# PE P-35:2

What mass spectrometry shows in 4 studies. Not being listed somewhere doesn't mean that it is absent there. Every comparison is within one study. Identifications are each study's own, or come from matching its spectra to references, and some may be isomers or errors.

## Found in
* blood plasma (Homo sapiens) | 2 studies
* 22Rv1 cells (Homo sapiens) | 1 study
* umbilical cord blood plasma (Homo sapiens) | 1 study
* cord blood plasma (Homo sapiens) | 1 study
* frontal cortex (Homo sapiens) | 1 study

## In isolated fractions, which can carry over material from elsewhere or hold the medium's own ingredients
* frontal cortex, extracellular vesicles (Homo sapiens) | 1 study

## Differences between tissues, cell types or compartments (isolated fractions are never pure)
* Homo sapiens | cord blood vs first trimester maternal plasma | 4.6× lower (n=44)